== DPY19L1 (Dpy-19 like C-mannosyltransferase 1) in Chlorocebus sabaeus ==

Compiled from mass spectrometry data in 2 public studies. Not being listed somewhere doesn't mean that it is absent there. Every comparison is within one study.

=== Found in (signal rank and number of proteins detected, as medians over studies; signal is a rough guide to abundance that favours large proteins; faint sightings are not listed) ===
• Vero E6 cells (Chlorocebus sabaeus with Severe acute respiratory syndrome coronavirus 2)  #3800 of 6100 (1 study)
• COS-7 cells  #4400 of 7900 (1 study)
• Vero E6 cells  #4200 of 6100 (1 study)